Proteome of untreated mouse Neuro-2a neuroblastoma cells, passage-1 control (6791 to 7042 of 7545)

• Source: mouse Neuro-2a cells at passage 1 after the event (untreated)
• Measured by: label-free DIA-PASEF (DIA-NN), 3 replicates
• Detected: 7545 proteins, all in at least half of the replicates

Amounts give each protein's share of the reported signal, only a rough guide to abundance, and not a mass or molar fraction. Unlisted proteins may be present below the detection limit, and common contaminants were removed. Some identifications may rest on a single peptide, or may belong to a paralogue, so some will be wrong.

gene name	name	abundance (ppm)	found in
TCAIM	T-cell activation inhibitor, mitochondrial	8.4	3/3
Nudt1	Oxidized purine nucleoside triphosphate hydrolase	8.4	3/3
B4galnt4	N-acetyl-beta-glucosaminyl-glycoprotein 4-beta-N-acetylgalactosaminyltransferase 1	8.4	3/3
Klhdc2	Kelch domain-containing protein 2	8.4	3/3
Caskin2	Caskin-2	8.4	3/3
Acd	Adrenocortical dysplasia protein	8.4	3/3
Zfyve26	Zinc finger FYVE domain-containing protein 26	8.4	3/3
Pars2	Probable proline--tRNA ligase, mitochondrial	8.4	3/3
Rmi1	RecQ-mediated genome instability protein 1	8.3	3/3
Cyb5r4	Cytochrome b5 reductase 4	8.3	3/3
Tbkbp1	TANK-binding kinase 1-binding protein 1	8.3	3/3
Rps6kb2	Ribosomal protein S6 kinase beta-2	8.3	3/3
Elfn2	Protein phosphatase 1 regulatory subunit 29	8.3	3/3
Naa12	N-terminal amino-acid N(alpha)-acetyltransferase NatA	8.3	3/3
Rragd	Ras-related GTP-binding protein D	8.3	3/3
Tnks	Poly [ADP-ribose] polymerase tankyrase-1	8.3	3/3
Unc13a	Protein unc-13 homolog A	8.3	3/3
Sirt3	NAD-dependent protein deacetylase sirtuin-3	8.3	3/3
Crtc3	CREB-regulated transcription coactivator 3	8.3	3/3
Garre1	Granule-associated Rac and RHOG effector 1	8.3	3/3
Parp2	Poly [ADP-ribose] polymerase 2	8.3	3/3
Tlcd4	TLC domain-containing protein 4	8.3	3/3
Tshz2	Teashirt homolog 2	8.3	3/3
Kbtbd2	Kelch repeat and BTB domain-containing protein 2	8.3	3/3
Cyth1	Cytohesin-1	8.3	3/3
Acot11	Acyl-coenzyme A thioesterase 11	8.2	2/3
Ubr1	E3 ubiquitin-protein ligase UBR1	8.2	3/3
Dhps	Deoxyhypusine synthase	8.2	3/3
Axin1	Axin-1	8.2	3/3
Epb41l3	Band 4.1-like protein 3	8.2	3/3
Serpinh1	Serpin H1	8.1	3/3
Cenpl	Centromere protein L	8.1	3/3
Dnaaf9	Dynein axonemal assembly factor 9	8.1	3/3
Camkk2	Calcium/calmodulin-dependent protein kinase kinase 2	8.1	3/3
Ankrd49	Ankyrin repeat domain-containing protein 49	8.1	3/3
Tbc1d10a	TBC1 domain family member 10A	8.1	3/3
Son	Protein SON	8.1	3/3
Ip6k1	Inositol hexakisphosphate kinase 1	8.1	3/3
Gmnn	Geminin	8.1	2/3
Lrrc24	Leucine-rich repeat-containing protein 24	8.1	3/3
Cxxc4	CXXC-type zinc finger protein 4	8.1	3/3
Cntrl	Centriolin	8.1	3/3
Pter	N-acetyltaurine hydrolase	8.1	3/3
Cdc45	Cell division control protein 45 homolog	8.1	3/3
Csnk1g3	Non-specific serine/threonine protein kinase	8.1	3/3
Cd22	B-cell receptor CD22	8.1	2/3
Phf20l1	PHD finger protein 20-like protein 1	8.1	3/3
Rpia	Ribose-5-phosphate isomerase	8	3/3
Tmem169	Transmembrane protein 169	8	3/3
Msh3	DNA mismatch repair protein	8	3/3
Tmem132a	Transmembrane protein 132A	8	3/3
Kiaa0753	Protein moonraker	8	3/3
Ptprs	Receptor-type tyrosine-protein phosphatase S	8	3/3
Plod2	Procollagen-lysine 5-dioxygenase	8	3/3
Mtmr4	Phosphatidylinositol-3,5-bisphosphate 3-phosphatase MTMR4	8	3/3
Rev3l	DNA polymerase zeta catalytic subunit	8	3/3
Phykpl	5-phosphohydroxy-L-lysine phospho-lyase	8	3/3
Ccnd3	G1/S-specific cyclin-D3	8	3/3
Fhip1b	FHF complex subunit HOOK-interacting protein 1B	8	3/3
Aurka	Aurora kinase A	8	3/3
Desi2	Deubiquitinase DESI2	8	3/3
Bcl2l2	Bcl-2-like protein 2	8	3/3
Dzip1l	Cilium assembly protein DZIP1L	8	2/3
Rassf2	Ras association domain-containing protein 2	7.9	3/3
Prpf39	Pre-mRNA-processing factor 39	7.9	3/3
Mcoln1	Mucolipin-1	7.9	3/3
Mfsd6	Major facilitator superfamily domain-containing protein 6	7.9	3/3
Ubxn7	UBX domain-containing protein 7	7.9	3/3
Rasa2	Ras GTPase-activating protein 2	7.9	3/3
F8a1	40-kDa huntingtin-associated protein	7.9	3/3
Aff1	AF4/FMR2 family member 1	7.9	3/3
Cox10	Protoheme IX farnesyltransferase, mitochondrial	7.9	3/3
Exo1	Exonuclease 1	7.8	3/3
Znf329/Zfp2/Zfp120/…	Zinc finger protein 329	7.8	3/3
Hddc3	Guanosine-3',5'-bis(diphosphate) 3'-pyrophosphohydrolase MESH1	7.8	3/3
Pot1	Protection of telomeres protein 1	7.8	3/3
Arap3	Arf-GAP with Rho-GAP domain, ANK repeat and PH domain-containing protein 3	7.8	3/3
Pak1	Non-specific serine/threonine protein kinase	7.8	3/3
Plekha1	Pleckstrin homology domain-containing family A member 1	7.8	3/3
Nhsl3	NHS-like protein 3	7.8	3/3
Tnrc18	Trinucleotide repeat-containing gene 18 protein	7.8	3/3
Trappc2	Trafficking protein particle complex subunit 2	7.8	3/3
Chd1l	Chromodomain-helicase-DNA-binding protein 1-like	7.8	3/3
Plch2	1-phosphatidylinositol 4,5-bisphosphate phosphodiesterase eta-2	7.8	3/3
Gmcl1	Germ cell-less protein-like 1	7.8	3/3
Setd1b	Histone-lysine N-methyltransferase SETD1B	7.8	3/3
Sema6d	Semaphorin-6D	7.8	3/3
Ptar1	Protein prenyltransferase alpha subunit repeat-containing 1	7.7	3/3
Fgfr1	Fibroblast growth factor receptor 1	7.7	3/3
Fpgs	Folylpolyglutamate synthase, mitochondrial	7.7	3/3
Tiam2	Rho guanine nucleotide exchange factor TIAM2	7.7	3/3
Cbx6	Chromobox protein homolog 6	7.7	3/3
Katnal1	Katanin p60 ATPase-containing subunit A-like 1	7.7	3/3
Arfgef1	Brefeldin A-inhibited guanine nucleotide-exchange protein 1	7.7	3/3
Stard5	StAR-related lipid transfer protein 5	7.7	3/3
Helb	DNA helicase B	7.7	3/3
Plcxd3	PI-PLC X domain-containing protein 3	7.7	3/3
Snrnp35	U11/U12 small nuclear ribonucleoprotein 35 kDa protein	7.7	3/3
Pigx	GPI alpha-1,4-mannosyltransferase I, stabilizing subunit	7.6	3/3
Q3UUX7	Uncharacterized protein C4orf46 homolog	7.6	2/3
Rbms2	RNA-binding motif, single-stranded-interacting protein 2	7.6	3/3
Bicral	BRD4-interacting chromatin-remodeling complex-associated protein-like	7.6	3/3
Kif3c	Kinesin-like protein KIF3C	7.6	3/3
Dab2ip	Disabled homolog 2-interacting protein	7.6	3/3
Ankrd27	Ankyrin repeat domain-containing protein 27	7.6	3/3
Limk2	LIM domain kinase 2	7.6	3/3
Tdrd7	Tudor domain-containing protein 7	7.6	3/3
Slc6a20b	Sodium- and chloride-dependent transporter XTRP3B	7.6	2/3
Abcg2	Broad substrate specificity ATP-binding cassette transporter ABCG2	7.6	3/3
Cdk8	Cyclin-dependent kinase 8	7.6	3/3
Osbpl2	Oxysterol-binding protein-related protein 2	7.6	3/3
Nabp1	SOSS complex subunit B2	7.6	3/3
Sorbs3	Vinexin	7.6	3/3
Fgf1	Fibroblast growth factor 1	7.6	3/3
Hcn2	Potassium/sodium hyperpolarization-activated cyclic nucleotide-gated channel 2	7.5	3/3
Znf524	Zinc finger protein 524	7.5	3/3
Serpine1	Plasminogen activator inhibitor 1	7.5	3/3
Pnma5	Paraneoplastic antigen-like protein 5	7.5	3/3
Lrrc58	Leucine-rich repeat-containing protein 58	7.5	3/3
Dpp6	Dipeptidyl aminopeptidase-like protein 6	7.5	3/3
Urm1	Ubiquitin-related modifier 1	7.5	3/3
Ccdc85c	Coiled-coil domain-containing protein 85C	7.5	3/3
Ccp110	Centriolar coiled-coil protein of 110 kDa	7.5	3/3
Resf1	Retroelement silencing factor 1	7.5	3/3
Cdkl5	Cyclin-dependent kinase-like 5	7.5	3/3
Lpin2	Phosphatidate phosphatase LPIN2	7.5	3/3
Znf271	Zinc finger protein 271	7.5	3/3
Pdxdc1	Pyridoxal-dependent decarboxylase domain-containing protein 1	7.5	3/3
Plekhm2	Pleckstrin homology domain-containing family M member 2	7.5	3/3
Ppp1r13l	RelA-associated inhibitor	7.4	3/3
Gnb5	Guanine nucleotide-binding protein subunit beta-5	7.4	3/3
Atrip	ATR-interacting protein	7.4	3/3
Setd5	Histone-lysine N-methyltransferase SETD5	7.4	3/3
Zfp11	Zinc finger protein 11	7.4	3/3
Depdc5	GATOR1 complex protein DEPDC5	7.4	3/3
Prag1	Inactive tyrosine-protein kinase PRAG1	7.4	3/3
Dnah8	Dynein axonemal heavy chain 8	7.4	3/3
Dnajc24	DnaJ homolog subfamily C member 24	7.4	3/3
Senp2	Sentrin-specific protease 2	7.4	3/3
Dmxl2	DmX-like protein 2	7.4	3/3
Th	Tyrosine 3-monooxygenase	7.4	3/3
Sphk2	Sphingosine kinase 2	7.4	3/3
Snrk	SNF-related serine/threonine-protein kinase	7.4	3/3
Usp54	Ubiquitin carboxyl-terminal hydrolase 54	7.4	3/3
Pitpnm1	Membrane-associated phosphatidylinositol transfer protein 1	7.4	3/3
Ache	Acetylcholinesterase	7.4	3/3
Pdgfrb	Platelet-derived growth factor receptor beta	7.3	3/3
Prps2	Ribose-phosphate pyrophosphokinase 2	7.3	3/3
Slx4ip	Protein SLX4IP	7.3	3/3
Gtf2h5	General transcription factor IIH subunit 5	7.3	3/3
Wipf1	WAS/WASL-interacting protein family member 1	7.3	3/3
Synrg	Synergin gamma	7.3	3/3
Ccsap	Centriole, cilia and spindle-associated protein	7.3	3/3
Cyld	Ubiquitin carboxyl-terminal hydrolase CYLD	7.3	2/3
Rnf181	E3 ubiquitin-protein ligase RNF181	7.3	3/3
Rb1	Retinoblastoma-associated protein	7.3	3/3
Spire2	Protein spire homolog 2	7.3	3/3
Zcchc2	Zinc finger CCHC domain-containing protein 2	7.3	3/3
Pdgfra	Platelet-derived growth factor receptor alpha	7.3	3/3
Ppp1r13b	Apoptosis-stimulating of p53 protein 1	7.3	3/3
Faap20	Fanconi anemia core complex-associated protein 20	7.2	3/3
Ccm2	Cerebral cavernous malformations protein 2 homolog	7.2	2/3
Rngtt	mRNA-capping enzyme	7.2	3/3
Vwa5a	von Willebrand factor A domain-containing protein 5A	7.2	3/3
Zfhx4	Zinc finger homeobox protein 4	7.2	3/3
Wwc1	Protein KIBRA	7.2	3/3
Dzip3	E3 ubiquitin-protein ligase DZIP3	7.2	3/3
Inpp5e	Phosphatidylinositol polyphosphate 5-phosphatase type IV	7.2	3/3
Rps6ka5	Ribosomal protein S6 kinase alpha-5	7.2	3/3
Tk1	Thymidine kinase, cytosolic	7.2	3/3
Naip2	Baculoviral IAP repeat-containing protein 1b	7.1	3/3
Zfand1	AN1-type zinc finger protein 1	7.1	3/3
Retsat	All-trans-retinol 13,14-reductase	7.1	3/3
Polr2f	DNA-directed RNA polymerases I, II, and III subunit RPABC2	7.1	3/3
Grap2	GRB2-related adaptor protein 2	7.1	3/3
Trim36	E3 ubiquitin-protein ligase Trim36	7.1	3/3
Fbxl4	F-box/LRR-repeat protein 4	7.1	3/3
Nynrin	Protein NYNRIN	7.1	2/3
Depdc1b	DEP domain-containing protein 1B	7.1	3/3
Adat1	tRNA-specific adenosine deaminase 1	7.1	3/3
Ubac1	Ubiquitin-associated domain-containing protein 1	7.1	3/3
Tango6	Transport and Golgi organization protein 6 homolog	7.1	3/3
Fanca	Fanconi anemia group A protein homolog	7.1	3/3
Gdpd5	Glycerophosphodiester phosphodiesterase domain-containing protein 5	7.1	3/3
Tet3	Methylcytosine dioxygenase TET3	7.1	3/3
Shb	SH2 domain-containing adapter protein B	7	3/3
Ferry3	FERRY endosomal RAB5 effector complex subunit 3	7	3/3
Atg7	Ubiquitin-like modifier-activating enzyme ATG7	7	3/3
Pip5k1c	Phosphatidylinositol 4-phosphate 5-kinase type-1 gamma	7	3/3
Prmt9	Protein arginine N-methyltransferase 9	7	3/3
Sash1/Samsn1	SAM and SH3 domain-containing protein 1	7	3/3
Ticrr	Treslin	7	3/3
Uxt	Protein UXT	7	2/3
Fam171a1	Family with sequence similarity 171, member A1	7	3/3
Elp6	Elongator complex protein 6	6.9	3/3
Brwd3	Bromodomain and WD repeat-containing protein 3	6.9	3/3
Coprs	Coordinator of PRMT5 and differentiation stimulator	6.9	3/3
Pgap4	GPI-N-acetylgalactosamine transferase PGAP4	6.9	3/3
Rubcn	Run domain Beclin-1-interacting and cysteine-rich domain-containing protein	6.9	3/3
Ttll4	Tubulin monoglutamylase TTLL4	6.9	3/3
Pnpla2	Patatin-like phospholipase domain-containing protein 2	6.9	3/3
Mtmr6	Phosphatidylinositol-3,5-bisphosphate 3-phosphatase MTMR6	6.9	3/3
Hsf2	Heat shock factor protein 2	6.8	3/3
Sh3rf1/Sh3rf3	E3 ubiquitin-protein ligase SH3RF1	6.8	3/3
Hhex	Hematopoietically-expressed homeobox protein Hhex	6.8	3/3
Ccdc126	Coiled-coil domain-containing protein 126	6.8	3/3
Slc25a37	Mitoferrin-1	6.8	3/3
Rps6ka4	Ribosomal protein S6 kinase alpha-4	6.8	3/3
Tmem143	Transmembrane protein 143	6.8	3/3
Irag2	Inositol 1,4,5-triphosphate receptor associated 2	6.8	3/3
Hyal2	Hyaluronidase-2	6.8	2/3
Adipor1	Adiponectin receptor protein 1	6.8	3/3
Phtf2	Protein PHTF2	6.8	3/3
Selenos	Selenoprotein S	6.7	3/3
Pik3ca	Phosphatidylinositol 4,5-bisphosphate 3-kinase catalytic subunit alpha isoform	6.7	3/3
Senp6	Sentrin-specific protease 6	6.7	3/3
Zfp958	Zinc finger protein 958	6.7	3/3
Lgr4	Leucine-rich repeat-containing G-protein coupled receptor 4	6.7	3/3
Tyk2	Non-receptor tyrosine-protein kinase TYK2	6.7	2/3
Ccdc92b	Coiled-coil domain-containing 92B	6.7	2/3
Uhrf1bp1	UHRF1 (ICBP90)-binding protein 1	6.7	3/3
Fzr1	Fizzy-related protein homolog	6.7	3/3
Farp2	FERM, ARHGEF and pleckstrin domain-containing protein 2	6.7	3/3
Pdzd2	PDZ domain-containing 2	6.7	3/3
Ccdc69	Coiled-coil domain-containing protein 69	6.7	3/3
Ssc5d	Soluble scavenger receptor cysteine-rich domain-containing protein SSC5D	6.6	3/3
Trub1	Pseudouridylate synthase TRUB1	6.6	3/3
Methig1	Methyltransferase-like 7A1	6.6	2/3
Clock	Circadian locomoter output cycles protein kaput	6.6	3/3
Kiaa0513	Uncharacterized protein KIAA0513	6.6	3/3
Znf354c	Zinc finger protein 354C	6.6	3/3
Gemin5	Gem-associated protein 5	6.6	2/3
Islr	Immunoglobulin superfamily containing leucine-rich repeat protein	6.6	3/3
Mtmr3	Phosphatidylinositol-3-phosphate phosphatase	6.6	3/3
Pard6b/Pard6g	Partitioning defective 6 homolog beta	6.6	3/3
Zfp280b	Zinc finger protein 280B	6.6	3/3
Pias1	E3 SUMO-protein ligase PIAS1	6.6	3/3
Parp4	Protein mono-ADP-ribosyltransferase PARP4	6.5	3/3
Heca	Hdc homolog, cell cycle regulator	6.5	3/3
Zfp748	Zinc finger protein 748	6.5	3/3
Ankrd13a	Ankyrin repeat domain-containing protein 13A	6.5	3/3
Siah1b	E3 ubiquitin-protein ligase SIAH1B	6.5	3/3
Tef	Thyrotroph embryonic factor	6.5	3/3
Crybg3	Beta/gamma crystallin domain-containing protein 3	6.5	3/3
Smcr8	Guanine nucleotide exchange protein SMCR8	6.5	3/3
Brca2	Breast cancer type 2 susceptibility protein homolog	6.5	2/3
Krit1	Krev interaction trapped protein 1	6.5	3/3
Rgs3	Regulator of G-protein signaling 3	6.5	3/3
Csf1	Macrophage colony-stimulating factor 1	6.5	3/3
Slc35e1	Solute carrier family 35 member E1	6.5	3/3
Mthfr	Methylenetetrahydrofolate reductase (NADPH)	6.5	2/3
Foxn3	Forkhead box protein N3	6.5	3/3